## Protein content of rat hippocampal synaptosomes one week after empty viral vector injection (1 to 237 of 2135)

Synaptosomes are sealed nerve terminals isolated from brain tissue by homogenization and centrifugation. They keep their synaptic vesicles, presynaptic machinery and mitochondria, and often carry attached postsynaptic membrane. These were prepared from the hippocampus of control rats one week after injection of an empty viral vector, the control for a Parkinson's disease model that expresses mutant A53T human alpha-synuclein.

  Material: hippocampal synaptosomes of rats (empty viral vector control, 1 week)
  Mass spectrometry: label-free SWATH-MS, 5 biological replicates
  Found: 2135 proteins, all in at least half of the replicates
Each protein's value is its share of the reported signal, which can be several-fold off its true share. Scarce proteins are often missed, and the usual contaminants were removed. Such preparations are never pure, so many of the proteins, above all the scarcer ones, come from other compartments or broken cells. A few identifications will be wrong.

rank	gene	protein name	amount (%)	annotated in
1	Atp5f1b	ATP synthase subunit beta	4.2	
2	Atp5f1a	ATP synthase F(1) complex subunit alpha, mitochondrial	2.4	mitochondrion and cell membrane
3	Mdh2	Malate dehydrogenase, mitochondrial	1.5	mitochondrion
4	Got2	Aspartate aminotransferase, mitochondrial	1.4	mitochondrion and cell membrane
5	Camk2a	Calcium/calmodulin-dependent protein kinase type II subunit alpha	1.4	synapse and postsynaptic density
6	Atp1a3	Sodium/potassium-transporting ATPase subunit alpha-3	1.3	cell membrane
7	Aco2	Aconitate hydratase, mitochondrial	1.3	mitochondrion
8	Nsf	Vesicle-fusing ATPase	0.98	
9	Vdac1	Non-selective voltage-gated ion channel VDAC1	0.92	mitochondrion and cell membrane
10	Stxbp1	Syntaxin-binding protein 1	0.84	cytoplasm and cytosol
11	Gnao1	Guanine nucleotide-binding protein G(o) subunit alpha	0.84	cell membrane and membrane
12	Hspa8	Heat shock cognate 71 kDa protein	0.71	cytoplasm and melanosome
13	Hspd1	60 kDa heat shock protein, mitochondrial	0.66	mitochondrion
14	Cltc	Clathrin heavy chain	0.66	
15	Syn1	Synapsin-1	0.64	synapse and Golgi
16	Mbp	Myelin basic protein	0.63	myelin membrane
17	Dnm1	Dynamin-1	0.63	cytoplasmic vesicle and clathrin-coated vesicle
18	Dpysl2	Dihydropyrimidinase-related protein 2	0.62	cytoplasm and cytosol
19	Ckb	Creatine kinase B-type	0.61	cytoplasm and cytosol
20	Glud1	Glutamate dehydrogenase 1, mitochondrial	0.61	mitochondrion and endoplasmic reticulum
21	Atp5po	ATP synthase peripheral stalk subunit OSCP, mitochondrial	0.61	mitochondrion
22	Ckmt1	Creatine kinase U-type, mitochondrial	0.6	
23	Syt1	Synaptotagmin-1	0.58	cytoplasmic vesicle and secretory vesicle membrane
24	Ndufs1	NADH-ubiquinone oxidoreductase 75 kDa subunit, mitochondrial	0.56	mitochondrion
25	Cnp	2',3'-cyclic-nucleotide 3'-phosphodiesterase	0.53	membrane and melanosome
26	Syn2	Synapsin II	0.53	
27	Atp1a2	Sodium/potassium-transporting ATPase subunit alpha-2	0.49	membrane and cell membrane
28	Atp6v1a	V-type proton ATPase catalytic subunit A	0.49	
29	Slc1a2	Excitatory amino acid transporter 2	0.48	cell membrane
30	Atp1b1	Sodium/potassium-transporting ATPase subunit beta-1	0.47	cell membrane and apical cell membrane
31	Aldoa	Fructose-bisphosphate aldolase A	0.47	cytoplasm and myofibril
32	Uqcrc1	Cytochrome b-c1 complex subunit 1, mitochondrial	0.46	mitochondrion
33	Cs	Citrate synthase	0.45	
34	Atp1a1	Sodium/potassium-transporting ATPase subunit alpha-1	0.45	cell membrane and basolateral cell membrane
35	Atp6v0a1	V-type proton ATPase subunit a	0.44	
36	Slc25a5	ADP/ATP translocase 2	0.44	mitochondrion and membrane
37	Plp1	Myelin proteolipid protein	0.43	cell membrane and myelin membrane
38	Idh3a	Isocitrate dehydrogenase [NAD] subunit, mitochondrial	0.42	
39	Pdhb	Pyruvate dehydrogenase E1 component subunit beta	0.42	
40	Ldha	L-lactate dehydrogenase A chain	0.41	cytoplasm
41	Glul	Glutamine synthetase	0.4	cytoplasm and cytosol
42	Atp6v1b2	V-type proton ATPase subunit B, brain isoform	0.39	apical cell membrane and melanosome
43	Slc25a12	Electrogenic aspartate/glutamate antiporter SLC25A12, mitochondrial	0.38	mitochondrion
44	Tubb3	Tubulin beta-3 chain	0.38	cytoplasm and cytoskeleton
45	G3V741		0.37	
46	Slc1a3	Amino acid transporter	0.36	
47	Cntn1	Contactin-1	0.36	cell membrane
48	Uqcrc2	Cytochrome b-c1 complex subunit 2, mitochondrial	0.36	mitochondrion
49	Phb1	Prohibitin 1	0.35	mitochondrion and nucleus
50	Cox4i1	Cytochrome c oxidase subunit 4 isoform 1, mitochondrial	0.34	mitochondrion
51	Ywhae	14-3-3 protein epsilon	0.32	nucleus and cytoplasm
52	Slc25a4	ADP/ATP translocase	0.32	
53	Phb2	Prohibitin-2	0.31	mitochondrion and cytoplasm
54	Eno1	phosphopyruvate hydratase	0.31	
55	Ap2a2	AP-2 complex subunit alpha-2	0.3	cell membrane and membrane
56	D4A5G8		0.3	
57	Slc25a11	Mitochondrial 2-oxoglutarate/malate carrier protein	0.3	
58	Atp5pb	ATP synthase peripheral stalk subunit b, mitochondrial	0.3	mitochondrion
59	B4F7C2		0.3	
60	Hk1	Hexokinase-1	0.29	mitochondrion and cytoplasm
61	Ap2b1	AP-2 complex subunit beta	0.29	cell membrane and membrane
62	Dlat	Dihydrolipoyllysine-residue acetyltransferase component of pyruvate dehydrogenase complex, mitochondrial	0.29	mitochondrion
63	Pkm	Pyruvate kinase PKM	0.29	cytoplasm and nucleus
64	Immt	MICOS complex subunit MIC60	0.29	
65	Hspa5	Endoplasmic reticulum chaperone BiP	0.28	endoplasmic reticulum and melanosome
66	Sucla2	Succinate--CoA ligase [ADP-forming] subunit beta, mitochondrial	0.27	
67	Ndufa9	NADH dehydrogenase [ubiquinone] 1 alpha subcomplex subunit 9, mitochondrial	0.27	mitochondrion
68	Tpi1	Triosephosphate isomerase	0.27	cytoplasm
69	Atp6v1e1	ATPase H+ transporting V1 subunit E1	0.26	
70	Thy1	Thy-1 membrane glycoprotein	0.26	cell membrane
71	Ppia	Peptidyl-prolyl cis-trans isomerase A	0.26	cytoplasm and secreted
72	Sdha	Succinate dehydrogenase [ubiquinone] flavoprotein subunit, mitochondrial	0.26	mitochondrion
73	Mdh1	Malate dehydrogenase, cytoplasmic	0.25	cytoplasm and cytosol
74	Gnb1	Guanine nucleotide-binding protein G(I)/G(S)/G(T) subunit beta-1	0.25	
75	Abat	4-aminobutyrate aminotransferase, mitochondrial	0.25	mitochondrion
76	Atp6v0d1	V-type proton ATPase subunit	0.25	
77	Tufm	Elongation factor Tu, mitochondrial	0.25	mitochondrion
78	Hspe1	10 kDa heat shock protein, mitochondrial	0.25	mitochondrion
79	Atp5f1c	ATP synthase subunit gamma	0.24	
80	Pgk1	Phosphoglycerate kinase 1	0.24	cytoplasm and cytosol
81	Acat1	Acetyl-CoA acetyltransferase, mitochondrial	0.24	mitochondrion
82	Mt-co2	Cytochrome c oxidase subunit 2	0.24	mitochondrion
83	Stx1b	Syntaxin-1B	0.24	membrane
84	Gpm6a	Neuronal membrane glycoprotein M6-a	0.23	cell membrane and cell projection
85	Ndufv1	NADH dehydrogenase [ubiquinone] flavoprotein 1, mitochondrial	0.23	
86	Ywhaz	14-3-3 protein zeta/delta	0.22	cytoplasm and melanosome
87	Hspa9	Stress-70 protein, mitochondrial	0.22	mitochondrion and nucleus
88	Ogdh	2-oxoglutarate dehydrogenase complex component E1	0.22	mitochondrion and nucleus
89	Vdac3	Non-selective voltage-gated ion channel VDAC3	0.22	
90	Ap2a1	AP-2 complex subunit alpha	0.22	
91	Pfkm	ATP-dependent 6-phosphofructokinase	0.22	
92	Ndufs2	NADH dehydrogenase [ubiquinone] iron-sulfur protein 2, mitochondrial	0.22	mitochondrion
93	Atp5pd	ATP synthase peripheral stalk subunit d, mitochondrial	0.21	mitochondrion
94	Cox5b	Cytochrome c oxidase subunit 5B, mitochondrial	0.21	mitochondrion
95	Eef1a1l1	Elongation factor 1-alpha	0.21	
96	Syp	Synaptophysin	0.21	cytoplasmic vesicle and secretory vesicle
97	Got1	Aspartate aminotransferase, cytoplasmic	0.21	cytoplasm
98	Dld	Dihydrolipoyl dehydrogenase, mitochondrial	0.21	mitochondrion and nucleus
99	Ywhag	14-3-3 protein gamma	0.2	cytoplasm and cytosol
100	Ppp3ca	Protein phosphatase 3 catalytic subunit alpha	0.2	cytoplasm and cell membrane
101	Hsp90ab1	Heat shock protein HSP 90-beta	0.2	cytoplasm and melanosome
102	Gpi	Glucose-6-phosphate isomerase	0.2	cytoplasm and secreted
103	Pygb	Alpha-1,4 glucan phosphorylase	0.2	
104	Atp2a2	Sarcoplasmic/endoplasmic reticulum calcium ATPase 2	0.2	endoplasmic reticulum and sarcoplasmic reticulum membrane
105	Aldoc	Fructose-bisphosphate aldolase	0.2	
106	Gdi1	Rab GDP dissociation inhibitor alpha	0.2	cytoplasm and Golgi
107	A0A0H2UHM5		0.2	
108	Anxa6	Annexin	0.19	
109	Ndufs3	NADH dehydrogenase [ubiquinone] iron-sulfur protein 3, mitochondrial	0.19	
110	Atp2b1	Plasma membrane calcium-transporting ATPase 1	0.19	cell membrane and basolateral cell membrane
111	Gfap	Glial fibrillary acidic protein	0.19	cytoplasm
112	Napb	NSF attachment protein beta	0.19	
113	Ndufa10	NADH dehydrogenase [ubiquinone] 1 alpha subcomplex subunit 10, mitochondrial	0.18	mitochondrion
114	Syngap1	Ras/Rap GTPase-activating protein SynGAP	0.18	membrane and synapse
115	Prdx5	Peroxiredoxin-5	0.18	
116	Snap25	Synaptosomal-associated protein 25	0.18	cytoplasm and perinuclear region
117	Opa1	Dynamin-like GTPase OPA1, mitochondrial	0.18	mitochondrion
118	Prkcg	Protein kinase C gamma type	0.18	cytoplasm and perinuclear region
119	Pacsin1	Protein kinase C and casein kinase substrate in neurons protein 1	0.18	cytoplasm and cell projection
120	Pc	Pyruvate carboxylase, mitochondrial	0.18	
121	Nefl	Neurofilament light polypeptide	0.17	cell projection and axon
122	Septin7	Septin	0.17	
123	Hsp90b1	Heat shock protein 90 beta family member 1	0.17	
124	Eno2	Gamma-enolase	0.17	cytoplasm and cell membrane
125	Ldhb	L-lactate dehydrogenase B chain	0.17	cytoplasm and mitochondrion
126	Atp6v1c1	V-type proton ATPase subunit C 1	0.16	cytoplasmic vesicle and secretory vesicle
127	Ncdn	Neurochondrin	0.16	cytoplasm and cytosol
128	Vps35	Vacuolar protein sorting-associated protein 35	0.16	
129	Nt5dc3	5'-nucleotidase domain containing 3	0.16	
130	A0A096MJE6		0.16	
131	Camk2b	calcium/calmodulin-dependent protein kinase	0.16	
132	Maoa	Amine oxidase	0.16	
133	Dlg4	Disks large homolog 4	0.16	cell membrane and postsynaptic density
134	Idh3B	Isocitrate dehydrogenase [NAD] subunit beta, mitochondrial	0.16	mitochondrion
135	Cycsl2	Cytochrome c, somatic like 2	0.16	
136	Letm1	Mitochondrial proton/calcium exchanger protein	0.16	mitochondrion
137	Hsp90aa1	Heat shock protein HSP 90-alpha	0.15	nucleus and cytoplasm
138	Sdhb	Succinate dehydrogenase [ubiquinone] iron-sulfur subunit, mitochondrial	0.15	mitochondrion
139	Syt5	Synaptotagmin-5	0.15	cytoplasmic vesicle and secretory vesicle
140	B2RZD6		0.15	
141	Vdac2	Non-selective voltage-gated ion channel VDAC2	0.15	mitochondrion and membrane
142	Hadha	Trifunctional enzyme subunit alpha, mitochondrial	0.15	mitochondrion
143	Synj1	Synaptojanin-1	0.15	
144	Gpd2	Glycerol-3-phosphate dehydrogenase, mitochondrial	0.15	mitochondrion
145	Slc3a2	Amino acid transporter heavy chain SLC3A2	0.14	
146	Ywhah	14-3-3 protein eta	0.14	cytoplasm
147	Ppp2r1a	Protein phosphatase 2 scaffold subunit A alpha	0.14	
148	D3ZD09		0.14	
149	Cct4	T-complex protein 1 subunit delta	0.14	cytoplasm and melanosome
150	Aldh5a1	Succinate-semialdehyde dehydrogenase	0.13	
151	Crmp1	Dihydropyrimidinase-related protein 1	0.13	cytoplasm and cytoskeleton
152	Dlst	Dihydrolipoyllysine-residue succinyltransferase component of 2-oxoglutarate dehydrogenase complex, mitochondrial	0.13	
153	Ywhaq	14-3-3 protein theta	0.13	cytoplasm
154	Tomm70	Mitochondrial import receptor subunit TOM70	0.13	mitochondrion
155	Vcp	Transitional endoplasmic reticulum ATPase	0.13	cytoplasm and cytosol
156	Cct3	T-complex protein 1 subunit gamma	0.13	cytoplasm
157	Ndufa13	NADH dehydrogenase [ubiquinone] 1 alpha subcomplex subunit 13	0.13	
158	Cct8	T-complex protein 1 subunit theta	0.13	
159	Homer3	Homer protein homolog 3	0.13	cytoplasm and postsynaptic density
160	Cadm2	Cell adhesion molecule 2	0.13	cell membrane and synapse
161	Ap2m1	AP-2 complex subunit mu	0.13	
162	Atp6v1h	V-type proton ATPase subunit H	0.13	
163	Auh	Methylglutaconyl-CoA hydratase, mitochondrial	0.13	mitochondrion
164	Mtch2	Mitochondrial carrier 2	0.13	
165	Idh3g	Isocitrate dehydrogenase [NAD] subunit, mitochondrial	0.13	
166	Canx	Calnexin	0.13	endoplasmic reticulum and mitochondrion
167	Gda	Guanine deaminase	0.12	
168	Gria2	Glutamate receptor 2	0.12	cell membrane and postsynaptic cell membrane
169	Nfasc	Neurofascin	0.12	cell membrane
170	Vsnl1	Visinin-like protein 1	0.12	
171	Baiap2	BAR/IMD domain-containing adapter protein 2	0.12	cytoplasm and membrane
172	Rab7a	Ras-related protein Rab-7a	0.12	cytoplasmic vesicle and phagosome membrane
173	Srcin1	SRC kinase signaling inhibitor 1	0.12	cytoplasm and cytoskeleton
174	Cand1	Cullin-associated NEDD8-dissociated protein 1	0.12	cytoplasm and nucleus
175	Icam5	Intercellular adhesion molecule 5	0.12	
176	Me3	Malic enzyme	0.12	
177	Cpne6	Copine-6	0.12	
178	Amph	Amphiphysin	0.12	cytoplasmic vesicle and secretory vesicle
179	Sfxn3	Sideroflexin-3	0.12	mitochondrion
180	Hadhb	Trifunctional enzyme subunit beta, mitochondrial	0.12	mitochondrion and endoplasmic reticulum
181	Gnaz	Guanine nucleotide-binding protein G(z) subunit alpha	0.12	membrane
182	Ywhab	14-3-3 protein beta/alpha	0.11	cytoplasm and melanosome
183	Suclg1	Succinate--CoA ligase [ADP/GDP-forming] subunit alpha, mitochondrial	0.11	
184	Slc25a22	Mitochondrial glutamate carrier 1	0.11	mitochondrion
185	Calm3	Calmodulin-3	0.11	cytoplasm and cytoskeleton
186	Camkv	CaM kinase-like vesicle-associated protein	0.11	cell membrane and cytoplasmic vesicle membrane
187	Napa	Alpha-soluble NSF attachment protein	0.11	cell membrane
188	Slc12a5	Solute carrier family 12 member 5	0.11	cell membrane and cell projection
189	A0A0G2K3P9		0.11	
190	Cfl1	Cofilin-1	0.11	nucleus and cytoplasm
191	Dpp6	A-type potassium channel modulatory protein DPP6	0.11	
192	Tubb5	Tubulin beta-5 chain	0.11	cytoplasm and cytoskeleton
193	Sptbn1	Spectrin beta chain	0.11	
194	B2RZ72		0.11	
195	Anxa11	Annexin	0.11	
196	Dnm1l	Dynamin-1-like protein	0.11	cytoplasm and cytosol
197	Pfkp	ATP-dependent 6-phosphofructokinase, platelet type	0.11	cytoplasm
198	Sod2	Superoxide dismutase [Mn], mitochondrial	0.1	mitochondrion
199	Cyfip2	Cytoplasmic FMR1-interacting protein	0.1	
200	Cct2	T-complex protein 1 subunit beta	0.1	cytoplasm
201	Atp5f1d	ATP synthase F(1) complex subunit delta, mitochondrial	0.1	
202	Atp5me	ATP synthase F(0) complex subunit e, mitochondrial	0.1	mitochondrion
203	Gap43	Neuromodulin	0.1	cell membrane and cell projection
204	Gnaq	Guanine nucleotide-binding protein subunit alpha	0.1	
205	Map6	Microtubule-associated protein 6	0.1	cytoplasm and cytoskeleton
206	Hspa12a	Heat shock 70 kDa protein 12A	0.1	
207	Ndufb10	NADH dehydrogenase [ubiquinone] 1 beta subcomplex subunit 10	0.1	
208	Tcp1	T-complex protein 1 subunit alpha	0.1	cytoplasm and cytosol
209	Fh	Fumarate hydratase, mitochondrial	0.1	mitochondrion and cytoplasm
210	Rab14	Ras-related protein Rab-14	0.1	
211	Sv2a	Synaptic vesicle glycoprotein 2A	0.1	presynapse and cytoplasmic vesicle
212	Wdr1	WD repeat-containing protein 1	0.098	cytoplasm and cytoskeleton
213	Tppp	Tubulin polymerization promoting protein	0.097	
214	Eef2	Elongation factor 2	0.096	cytoplasm and nucleus
215	Ttyh1	Protein tweety homolog 1	0.094	cell membrane
216	Nptn	Neuroplastin	0.093	cell membrane and postsynaptic density
217	Atp2b3	Calcium-transporting ATPase	0.093	
218	Gnb2	Guanine nucleotide-binding protein G(I)/G(S)/G(T) subunit beta-2	0.092	cytoplasm and perinuclear region
219	Rtn1	Reticulon-1	0.092	endoplasmic reticulum and Golgi
220	Pde2a	Phosphodiesterase	0.091	
221	Eef1a2	Elongation factor 1-alpha 2	0.091	endoplasmic reticulum
222	Slc8a2	Sodium/calcium exchanger 2	0.09	cell membrane and basolateral cell membrane
223	Npepps	Aminopeptidase	0.089	
224	Cyc1	Cytochrome c-1	0.089	
225	Uqcrfs1	Cytochrome b-c1 complex subunit Rieske, mitochondrial	0.089	mitochondrion
226	Fahd2a	Oxaloacetate tautomerase Fahd2a, mitochondrial	0.088	mitochondrion
227	Opcml	Opioid-binding protein/cell adhesion molecule	0.088	cell membrane
228	Idh2	Isocitrate dehydrogenase [NADP], mitochondrial	0.087	mitochondrion
229	Camk2d	Calcium/calmodulin-dependent protein kinase type II subunit delta	0.086	cell membrane and sarcolemma
230	Nefm	Neurofilament medium polypeptide	0.086	cytoplasm and cytoskeleton
231	Hsph1	Heat shock protein 105 kDa	0.086	cytoplasm
232	Ndufv2	NADH dehydrogenase [ubiquinone] flavoprotein 2, mitochondrial	0.086	mitochondrion
233	Cct6a	T-complex protein 1 subunit zeta	0.086	
234	Rack1	Small ribosomal subunit protein RACK1	0.085	cell membrane and cytoplasm
235	Actr2	Actin-related protein 2	0.085	cytoplasm and cytoskeleton
236	Acot9	Acyl-CoA thioesterase 9	0.085	
237	Aak1	AP2-associated protein kinase 1	0.084	

Mitochondrial energy metabolism dominates the top, with ATP synthase subunits, malate dehydrogenase and aconitase, as expected for nerve terminals rich in mitochondria. Synaptic proteins such as CaMKII alpha, NSF, Munc18-1 (Stxbp1), synapsins, synaptotagmin-1 and dynamin-1 rank high. Myelin proteins (Mbp, Plp1, Cnp) and astrocytic glutamate transporters and glutamine synthetase show that this crude preparation also contains glial membranes.